**Proteins in mucus from the pig jejunum [1-216 of 3456]**

Mucus was gently scraped from the mid small intestine (jejunum) of a slaughtered Landrace pig that had been fasted before slaughter. Proteins were deglycosylated with PNGase, digested and measured by label-free mass spectrometry. Small-intestinal mucus forms a looser layer than colonic mucus and readily picks up material from the villus surface.

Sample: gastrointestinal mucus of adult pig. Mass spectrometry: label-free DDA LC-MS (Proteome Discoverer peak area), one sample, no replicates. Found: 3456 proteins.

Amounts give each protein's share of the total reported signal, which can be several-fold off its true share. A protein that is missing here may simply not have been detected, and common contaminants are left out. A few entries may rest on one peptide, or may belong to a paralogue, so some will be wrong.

gene,name,abundance (%)
KRT8,IF rod domain-containing protein,4.1
ACTG1,Actin gamma 1,3.2
HIST1H1D,Histone cluster 1 H1 family member d,2
A0A287A7G8,Histone H2B,2
A0A286ZRB3,Histone domain-containing protein,1.7
A0A286ZTM7,Uncharacterized protein,1.7
KRT7,Keratin 7,1.7
HIST1H2AC,Histone H2A,1.3
LOC102159655,Histone H2A,1.3
KRT20,"Keratin, type I cytoskeletal 20",1.2
VIL1,Villin-1,0.68
LMNA,Lamin isoform A,0.68
GAPDH,Glyceraldehyde-3-phosphate dehydrogenase,0.67
PFN1,Uncharacterized protein,0.64
ALDOB,Fructose-bisphosphate aldolase,0.63
EEF1A1,Elongation factor 1-alpha,0.6
ATP5F1B,ATP synthase subunit beta,0.59
A0A287AP28,Ig-like domain-containing protein,0.58
A0A287BAB3,Ig-like domain-containing protein,0.58
A0A286ZIM1,Ig-like domain-containing protein,0.57
ALB,Serum albumin,0.56
HSPA8,Uncharacterized protein,0.56
LDHA,L-lactate dehydrogenase A chain,0.55
F2Z5K9,Histone domain-containing protein,0.54
YWHAZ,14-3-3 protein zeta/delta,0.52
HSPA5,Endoplasmic reticulum chaperone BiP,0.51
CES1,Uncharacterized protein,0.51
ANXA2,Annexin A2,0.49
LOC100737030,IF rod domain-containing protein,0.49
H2AFV,H2A histone family member V,0.48
ANPEP,Aminopeptidase,0.48
HIST2H2AB,Histone H2A,0.47
HSPA1B,Heat shock 70 kDa protein 1B,0.47
HSP90AA1,Heat shock protein HSP 90-alpha,0.46
YWHAB,Tyrosine 3-monooxygenase/tryptophan 5-monooxygenase activation protein beta,0.42
HSP90AB1,Heat shock protein 90 alpha family class B member 1,0.4
ENO1,Alpha-enolase isoform 1,0.4
KRT18,Keratin 18,0.39
HSPA1L,Heat shock 70 kDa protein 1-like,0.38
ATP5F1A,ATP synthase subunit alpha,0.38
PKM,Uncharacterized protein,0.38
UBC,Polyubiquitin-C,0.37
ATP1A1,Sodium/potassium-transporting ATPase subunit alpha-1,0.37
FABP1,"Fatty acid-binding protein, liver",0.37
GSTA1,Uncharacterized protein,0.37
P51781,Glutathione S-transferase alpha M14,0.37
GSTP1,Glutathione S-transferase P,0.36
PDIA3,Protein disulfide-isomerase,0.35
AGR2,"Anterior gradient 2, protein disulphide isomerase family member",0.35
ALDOA,Fructose-bisphosphate aldolase,0.35
MDH2,"Malate dehydrogenase, mitochondrial",0.33
TUBB,Tubulin beta chain,0.33
MGAM,Maltase-glucoamylase,0.32
OAT,Uncharacterized protein,0.32
TUBA1A,Tubulin alpha-1A chain,0.31
FABP2,"Fatty acid-binding protein, intestinal",0.31
PRDX1,Peroxiredoxin 1,0.3
CFL1,Cofilin-1,0.3
SI,"Sucrase-isomaltase, intestinal",0.3
ALDH1A1,Aldehyde dehydrogenase 1 family member A1,0.3
PLS1,Plastin 1,0.29
TUBB3,Tubulin beta chain,0.29
LOC100739163,Uncharacterized protein,0.28
CRK,"CRK proto-oncogene, adaptor protein",0.28
HSP90B1,Endoplasmin,0.27
HNRNPA2B1,Heterogeneous nuclear ribonucleoprotein A2/B1,0.26
A0A287ATT2,Ig-like domain-containing protein,0.26
TUBB4B,Tubulin beta 4B class IVb,0.26
CNDP2,Carnosine dipeptidase 2,0.26
ALDOC,"Aldolase, fructose-bisphosphate C",0.25
P4HB,Protein disulfide-isomerase,0.25
P62802,Histone H4,0.25
HSPD1,Uncharacterized protein,0.25
TUBB2B,Tubulin beta-2A chain,0.24
CLCA1,Calcium-activated chloride channel regulator 1,0.24
TUBB6,Tubulin beta chain,0.24
TUBA4A,Tubulin alpha chain,0.24
IDH1,Isocitrate dehydrogenase,0.23
YWHAQ,Tyrosine 3-monooxygenase/tryptophan 5-monooxygenase activation protein theta,0.23
LCP1,Lymphocyte cytosolic protein 1,0.23
ANXA4,Annexin A4,0.22
GPI,Glucose-6-phosphate isomerase,0.22
SOD1,Superoxide dismutase [Cu-Zn],0.21
FCGBP,Uncharacterized protein,0.21
YWHAH,Tyrosine 3-monooxygenase/tryptophan 5-monooxygenase activation protein eta,0.2
TKT,Transketolase,0.2
PLS3,Plastin 3,0.2
YWHAG,Tyrosine 3-monooxygenase/tryptophan 5-monooxygenase activation protein gamma,0.19
ATP4A,Potassium-transporting ATPase alpha chain 1,0.19
ATP5PB,ATP synthase peripheral stalk-membrane subunit b,0.19
EEF2,Eukaryotic translation elongation factor 2,0.19
LGALS2,Galectin,0.19
MYL6,Myosin light polypeptide 6,0.19
A0A287B626,Ig-like domain-containing protein,0.19
B2M,Beta-2-microglobulin,0.19
ARHGDIA,Rho GDP dissociation inhibitor alpha,0.18
PGAM1,Phosphoglycerate mutase,0.18
SERPINB1,Leukocyte elastase inhibitor,0.18
TF,Serotransferrin,0.18
CORO1A,Coronin-1A,0.17
CKB,Creatine kinase B-type,0.17
ATP1A3,Uncharacterized protein,0.17
CPS1,Carbamoyl-phosphate synthase 1,0.17
PDZK1,PDZ domain containing 1,0.16
AKR7A2,Uncharacterized protein,0.16
LAP3,Cytosol aminopeptidase,0.16
APOA1,Apolipoprotein A-I,0.16
MAOA,Amine oxidase [flavin-containing] A,0.16
HSPA9,Heat shock protein family A (Hsp70) member 9,0.16
TPI1,Triosephosphate isomerase,0.15
PGK1,Phosphoglycerate kinase,0.15
RGS11,Regulator of G protein signaling 11,0.15
PDIA4,Protein disulfide-isomerase,0.15
ACO2,"Aconitate hydratase, mitochondrial",0.15
HSPE1,Uncharacterized protein,0.15
MUC2,Uncharacterized protein,0.14
PSME2,Proteasome activator complex subunit 2,0.14
RAB1B,Ras-related protein Rab-1B,0.14
LOC110258364,Cysteine-rich protein 1,0.14
HBB,Hemoglobin subunit beta,0.14
ALDH9A1,4-trimethylaminobutyraldehyde dehydrogenase,0.14
A0A0A0MY58,Ig-like domain-containing protein,0.14
MAOB,Amine oxidase,0.14
SLC9A3R1,Na(+)/H(+) exchange regulatory cofactor NHE-RF,0.14
ENPEP,Glutamyl aminopeptidase,0.14
SERPINB6,Serpin B6,0.14
EZR,Ezrin,0.13
CDH17,Cadherin 17,0.13
CANX,Calnexin,0.13
CKMT1A,"Creatine kinase U-type, mitochondrial isoform 1",0.13
HADH,"Hydroxyacyl-coenzyme A dehydrogenase, mitochondrial",0.12
NPM1,Nucleophosmin 1,0.12
CALR,Calreticulin,0.12
ATP5F1C,ATP synthase subunit gamma,0.12
SLA-2,Ig-like domain-containing protein,0.12
RPLP0,Large ribosomal subunit protein uL10,0.12
UQCRC2,Ubiquinol-cytochrome c reductase core protein 2,0.12
GSN,Gelsolin,0.12
LDHB,L-lactate dehydrogenase B chain,0.12
RAB1A,Ras-related protein Rab-1A,0.12
RPL31,Large ribosomal subunit protein eL31,0.11
CASP3,Caspase-3,0.11
HNRNPU,Heterogeneous nuclear ribonucleoprotein U,0.11
ATP5MF,"ATP synthase subunit f, mitochondrial",0.11
SLC25A6,ADP/ATP translocase 3,0.11
SLC25A5,ADP/ATP translocase 2,0.11
SLC25A4,Solute carrier family 25 member 4,0.11
MTTP,Microsomal triglyceride transfer protein large subunit,0.11
ATP1B1,Sodium/potassium-transporting ATPase subunit beta-1,0.11
GDI2,Rab GDP dissociation inhibitor beta,0.11
MYH11,Myosin-11,0.11
PEPD,Peptidase D,0.11
CAP1,Adenylyl cyclase-associated protein,0.11
ALDH2,"Aldehyde dehydrogenase, mitochondrial",0.11
AOC1,Diamine oxidase [copper-containing],0.11
DYNC1H1,Dynein cytoplasmic 1 heavy chain 1,0.11
SORD,Sorbitol dehydrogenase,0.11
PTBP1,Polypyrimidine tract-binding protein 1,0.11
ARPC4,Actin-related protein 2/3 complex subunit 4,0.1
TRAP1,Uncharacterized protein,0.1
PRDX5,Uncharacterized protein,0.1
ACTN4,Actinin alpha 4,0.1
LTA4H,Leukotriene A(4) hydrolase,0.1
A0A5G2QXT5,Ig-like domain-containing protein,0.1
TKFC,Triokinase/FMN cyclase,0.1
TUFM,Elongation factor Tu,0.1
CS,"Citrate synthase, mitochondrial",0.1
GDI1,Rab GDP dissociation inhibitor,0.1
HIST1H1E,Histone cluster 1 H1 family member e,0.1
ATP5MG,ATP synthase subunit,0.1
MYO1A,Myosin IA,0.1
MSN,Moesin,0.1
LMNB1,Lamin B1,0.1
GBP1,GB1/RHD3-type G domain-containing protein,0.099
GSDMB,Gasdermin B,0.099
ETFA,Electron transfer flavoprotein subunit alpha,0.099
EPCAM,Uncharacterized protein,0.099
MYH14,Myosin heavy chain 14,0.098
PPIB,Peptidyl-prolyl cis-trans isomerase,0.098
MYL12A,Myosin light chain 12A,0.098
MYL9,Myosin regulatory light polypeptide 9,0.098
RPN2,Dolichyl-diphosphooligosaccharide--protein glycosyltransferase subunit 2,0.097
RPS19,Small ribosomal subunit protein eS19,0.097
RPL28,Ribosomal protein L28,0.097
RPL21,Large ribosomal subunit protein eL21,0.096
IDH2,"Isocitrate dehydrogenase [NADP], mitochondrial",0.096
MYH9,Myosin heavy chain 9,0.095
MT-CO2,Cytochrome c oxidase subunit 2,0.095
SCIN,Adseverin,0.094
SERPINA3-2,SERPIN domain-containing protein,0.094
RPL4,60S ribosomal protein L4,0.093
EFTUD2,Elongation factor Tu GTP binding domain containing 2,0.093
ATP5IF1,"ATPase inhibitor, mitochondrial",0.092
CLTC,Clathrin heavy chain,0.092
STAT1,Signal transducer and activator of transcription 1,0.091
RPL23A,Ribosomal protein L23a,0.091
ANXA13,Annexin,0.09
GBA3,Glucosylceramidase beta 3 (gene/pseudogene),0.09
HNRNPF,Heterogeneous nuclear ribonucleoprotein F,0.09
RPSA,40S ribosomal protein SA,0.09
FLNB,Filamin B,0.09
SRSF7,Serine and arginine rich splicing factor 7,0.09
RPS4X,40S ribosomal protein S4,0.089
ECHS1,"Enoyl-CoA hydratase, mitochondrial",0.087
HMGB2,High mobility group protein B2,0.086
MDH1,"Malate dehydrogenase, cytoplasmic",0.086
DHX9,ATP-dependent RNA helicase A,0.086
HNRNPH1,Heterogeneous nuclear ribonucleoprotein H1,0.085
PRDX4,Peroxiredoxin-4,0.082
SUCLG2,Succinate--CoA ligase,0.082
CLIC1,Chloride intracellular channel protein,0.082
RPL18,Large ribosomal subunit protein eL18,0.081
LOC100155249,IF rod domain-containing protein,0.079
VDAC2,Non-selective voltage-gated ion channel VDAC2,0.079
RAN,GTP-binding nuclear protein Ran,0.079
RDX,Radixin,0.078

Brush-border and enterocyte proteins stand out: villin-1, aminopeptidase N, aldolase B, carboxylesterase and liver-type fatty-acid-binding protein. This suggests that cells and microvillar membranes shed from the villi are a large part of this sample. Several immunoglobulin-like chains are also near the top, consistent with secretory antibody in the mucus.